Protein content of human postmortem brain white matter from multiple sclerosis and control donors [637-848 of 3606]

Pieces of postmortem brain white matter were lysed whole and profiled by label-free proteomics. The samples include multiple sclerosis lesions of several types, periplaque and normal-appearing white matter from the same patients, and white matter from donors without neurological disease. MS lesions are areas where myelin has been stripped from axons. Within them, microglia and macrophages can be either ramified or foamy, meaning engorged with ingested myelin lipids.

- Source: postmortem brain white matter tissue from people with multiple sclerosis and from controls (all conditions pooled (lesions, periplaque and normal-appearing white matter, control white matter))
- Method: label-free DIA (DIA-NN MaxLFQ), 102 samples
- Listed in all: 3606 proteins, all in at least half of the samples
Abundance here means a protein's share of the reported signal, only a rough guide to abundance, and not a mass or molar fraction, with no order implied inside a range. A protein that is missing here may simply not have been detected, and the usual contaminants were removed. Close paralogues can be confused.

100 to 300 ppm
AARS1 (Alanine--tRNA ligase, cytoplasmic); ABAT (4-aminobutyrate aminotransferase, mitochondrial); ABI1 (Abl interactor 1); ACOT1 (Acyl-coenzyme A thioesterase 1); ACTA2/ACTG2 (Actin, aortic smooth muscle); ACY1 (Aminoacylase-1); ADAM23 (Disintegrin and metalloproteinase domain-containing protein 23); AK3 (GTP:AMP phosphotransferase AK3, mitochondrial); AKAP12 (A-kinase anchor protein 12); ALDH1A1 (Aldehyde dehydrogenase 1A1); ANXA11 (Annexin A11); ANXA4 (Annexin A4); AQP1 (Aquaporin-1); ARL8B (ADP-ribosylation factor-like protein 8B); ARPC5 (Actin-related protein 2/3 complex subunit 5); ARPC5L (Actin-related protein 2/3 complex subunit 5-like protein); ASPA (Aspartoacylase); ATP1B2 (Sodium/potassium-transporting ATPase subunit beta-2).
ATP5PF (ATP synthase peripheral stalk subunit F6, mitochondrial); ATP6V1C1 (V-type proton ATPase subunit C 1); BAX (Apoptosis regulator BAX); BDH2 (Dehydrogenase/reductase SDR family member 6); BLVRB (Flavin reductase (NADPH)); BPNT1 (3'(2'),5'-bisphosphate nucleotidase 1); C1QBP (Complement component 1 Q subcomponent-binding protein, mitochondrial); C4A (Complement C4-A); CAP2 (Adenylyl cyclase-associated protein 2); CAPNS1 (Calpain small subunit 1); CARNS1 (Carnosine synthase 1); CCT6A (T-complex protein 1 subunit zeta); CCT7 (T-complex protein 1 subunit eta); CDC37 (Hsp90 co-chaperone Cdc37); CDC42EP4 (Cdc42 effector protein 4); CDH2 (Cadherin-2); CKAP4 (Cytoskeleton-associated protein 4); CLTA (Clathrin light chain A).
CLTB (Clathrin light chain B); CNRIP1 (CB1 cannabinoid receptor-interacting protein 1); CORO1A (Coronin-1A); CORO1C (Coronin-1C); CP (Ceruloplasmin); CRIP2 (Cysteine-rich protein 2); CRKL (Crk-like protein); CSE1L (Exportin-2); CTNND2 (Catenin delta-2); CYFIP1 (Cytoplasmic FMR1-interacting protein 1); DCTN1 (Dynactin subunit 1); DDX17 (Probable ATP-dependent RNA helicase DDX17); DHX9 (ATP-dependent RNA helicase A); DIP2B (Disco-interacting protein 2 homolog B); DNM1L (Dynamin-1-like protein); DPYSL4 (Dihydropyrimidinase-related protein 4); DUSP3 (Dual specificity protein phosphatase 3); EHD3 (EH domain-containing protein 3).
EIF4H (Eukaryotic translation initiation factor 4H); ELOB (Elongin-B); ENOPH1 (Enolase-phosphatase E1); ERLIN2 (Erlin-2); ERP29 (Endoplasmic reticulum resident protein 29); ETFB (Electron transfer flavoprotein subunit beta); FAM162A (Protein FAM162A); FGF1 (Fibroblast growth factor 1); FKBP2 (Peptidyl-prolyl cis-trans isomerase FKBP2); FMNL2 (Formin-like protein 2); FUS (RNA-binding protein FUS); GATD3 (Glutamine amidotransferase-like class 1 domain-containing protein 3, mitochondrial); GCLC (Glutamate--cysteine ligase catalytic subunit); GLUL (Glutamine synthetase); GNB4 (Guanine nucleotide-binding protein subunit beta-4); GNG3 (Guanine nucleotide-binding protein G(I)/G(S)/G(O) subunit gamma-3); GPNMB (Transmembrane glycoprotein NMB); GPR37L1 (G-protein coupled receptor 37-like 1).
GSR (Glutathione reductase, mitochondrial); GSTM5 (Glutathione S-transferase Mu 5); GSTT1 (Glutathione S-transferase theta-1); GUK1 (Guanylate kinase); HAGH (Hydroxyacylglutathione hydrolase, mitochondrial); HEBP1 (Heme-binding protein 1); HMGB1 (High mobility group protein B1); HNRNPDL (Heterogeneous nuclear ribonucleoprotein D-like); HNRNPK (Heterogeneous nuclear ribonucleoprotein K); HSPA4L (Heat shock 70 kDa protein 4L); HSPB6 (Heat shock protein beta-6); IGHA1 (Immunoglobulin heavy constant alpha 1); IGKV3-15 (Immunoglobulin kappa variable 3-15); ITGB1 (Integrin beta-1); JAM3 (Junctional adhesion molecule C); LRRC47 (Leucine-rich repeat-containing protein 47); MACF1 (Microtubule-actin cross-linking factor 1, isoforms 1/2/3/4/5); MAOA (Amine oxidase [flavin-containing] A).
MAP2K1 (Dual specificity mitogen-activated protein kinase kinase 1); MAP2K2 (Dual specificity mitogen-activated protein kinase kinase 2); MAPRE2 (Microtubule-associated protein RP/EB family member 2); MGST1 (Microsomal glutathione S-transferase 1); MGST3 (Glutathione S-transferase 3, mitochondrial); MLC1 (Membrane protein MLC1); MPST (3-mercaptopyruvate sulfurtransferase); MTCH2 (Mitochondrial carrier homolog 2); MTHFD1 (C-1-tetrahydrofolate synthase, cytoplasmic); MYO5A (Unconventional myosin-Va); NAMPT (Nicotinamide phosphoribosyltransferase); NAPB (Beta-soluble NSF attachment protein); NARS1 (Asparagine--tRNA ligase, cytoplasmic); NCAM2 (Neural cell adhesion molecule 2); NCL (Nucleolin); NDUFA12 (NADH dehydrogenase [ubiquinone] 1 alpha subcomplex subunit 12); NDUFA9 (NADH dehydrogenase [ubiquinone] 1 alpha subcomplex subunit 9, mitochondrial); NDUFB10 (NADH dehydrogenase [ubiquinone] 1 beta subcomplex subunit 10).
NDUFB4 (NADH dehydrogenase [ubiquinone] 1 beta subcomplex subunit 4); NDUFB8 (NADH dehydrogenase [ubiquinone] 1 beta subcomplex subunit 8, mitochondrial); NDUFS8 (NADH dehydrogenase [ubiquinone] iron-sulfur protein 8, mitochondrial); NDUFV1 (NADH dehydrogenase [ubiquinone] flavoprotein 1, mitochondrial); NEDD8 (Ubiquitin-like protein NEDD8); NEGR1 (Neuronal growth regulator 1); NIPSNAP1 (Protein NipSnap homolog 1); NIT2 (Omega-amidase NIT2); NME1 (Nucleoside diphosphate kinase A); NPM1 (Nucleophosmin); NRXN3 (Neurexin-3); NTM (Neurotrimin); NUDT3 (Diphosphoinositol polyphosphate phosphohydrolase 1); NUDT5 (ADP-sugar pyrophosphatase); P4HB (Protein disulfide-isomerase); PABPC1 (Polyadenylate-binding protein 1); PAFAH1B3 (Platelet-activating factor acetylhydrolase IB subunit alpha1); PALLD (Palladin).
PBXIP1 (Pre-B-cell leukemia transcription factor-interacting protein 1); PC (Pyruvate carboxylase, mitochondrial); PCNA (Proliferating cell nuclear antigen); PDCD6IP (Programmed cell death 6-interacting protein); PDHA1 (Pyruvate dehydrogenase E1 component subunit alpha, somatic form, mitochondrial); PFDN1 (Prefoldin subunit 1); PGAM2 (Phosphoglycerate mutase 2); PGM2L1 (Glucose 1,6-bisphosphate synthase); PGRMC1 (Membrane-associated progesterone receptor component 1); PIN1 (Peptidyl-prolyl cis-trans isomerase NIMA-interacting 1); PLLP (Plasmolipin); PLPBP (Pyridoxal phosphate homeostasis protein); PON2 (Serum paraoxonase/arylesterase 2); PPP1CB (Serine/threonine-protein phosphatase PP1-beta catalytic subunit); PPP1R1B (Protein phosphatase 1 regulatory subunit 1B); PRAF2 (PRA1 family protein 2); PRKCB (Protein kinase C beta type); PRKCSH (Glucosidase 2 subunit beta).
PSMA1 (Proteasome subunit alpha type-1); PSMA2 (Proteasome subunit alpha type-2); PSMB1 (Proteasome subunit beta type-1); PSMC3 (26S proteasome regulatory subunit 6A); PTPN11 (Tyrosine-protein phosphatase non-receptor type 11); PURA (Transcriptional activator protein Pur-alpha); QKI (KH domain-containing RNA-binding protein QKI); RAB23 (Ras-related protein Rab-23); RAB8A (Ras-related protein Rab-8A); RAP1A (Ras-related protein Rap-1A); RBMX (RNA-binding motif protein, X chromosome); RDX (Radixin); RPL14 (Large ribosomal subunit protein eL14); RPL5 (Large ribosomal subunit protein uL18); RPL6 (Large ribosomal subunit protein eL6); RPL7 (Large ribosomal subunit protein uL30); RPS10 (Small ribosomal subunit protein eS10); RPS3 (Small ribosomal subunit protein uS3).
RPS5 (Small ribosomal subunit protein uS7); RPS8 (Small ribosomal subunit protein eS8); RPS9 (Small ribosomal subunit protein uS4); RTCB (RNA-splicing ligase RtcB homolog); RTN1 (Reticulon-1); RUVBL2 (RuvB-like 2); SARS1 (Serine--tRNA ligase, cytoplasmic); SCAMP4 (Secretory carrier-associated membrane protein 4); SEC14L2 (SEC14-like protein 2); SEC22B (Vesicle-trafficking protein SEC22b); SEPTIN3 (Neuronal-specific septin-3); SERPINA3 (Alpha-1-antichymotrypsin); SERPINB1 (Leukocyte elastase inhibitor); SERPINB6 (Serpin B6); SFXN3 (Sideroflexin-3); SLC1A2 (Excitatory amino acid transporter 2); SLC25A11 (Mitochondrial 2-oxoglutarate/malate carrier protein); SLC44A2 (Choline transporter-like protein 2).
SNAP91 (Clathrin coat assembly protein AP180); SORBS1 (Sorbin and SH3 domain-containing protein 1); SRM (Spermidine synthase); SRSF3 (Serine/arginine-rich splicing factor 3); STRAP (Serine-threonine kinase receptor-associated protein); STX12 (Syntaxin-12); STX1A (Syntaxin-1A); STXBP6 (Syntaxin-binding protein 6); SUCLA2 (Succinate--CoA ligase [ADP-forming] subunit beta, mitochondrial); SUCLG1 (Succinate--CoA ligase [ADP/GDP-forming] subunit alpha, mitochondrial); SVIP (Small VCP/p97-interacting protein); SYNCRIP (Heterogeneous nuclear ribonucleoprotein Q); SYP (Synaptophysin); SYPL1 (Synaptophysin-like protein 1); TCP1 (T-complex protein 1 subunit alpha); TLN1 (Talin-1); TMSB10 (Thymosin beta-10); TNS1 (Tensin-1).
TPD52 (Tumor protein D52); TPM1 (Tropomyosin alpha-1 chain); TPT1 (Translationally-controlled tumor protein); TRIM2 (Tripartite motif-containing protein 2); TSPAN8 (Tetraspanin-8); TUFM (Elongation factor Tu, mitochondrial); UBE2L3 (Ubiquitin-conjugating enzyme E2 L3); UBE2M (NEDD8-conjugating enzyme Ubc12); UBE2V1 (Ubiquitin-conjugating enzyme E2 variant 1); USP14 (Ubiquitin carboxyl-terminal hydrolase 14); VDAC3 (Non-selective voltage-gated ion channel VDAC3); VPS4A (Vacuolar protein sorting-associated protein 4A); WDR37 (WD repeat-containing protein 37); WDR77 (Methylosome protein WDR77).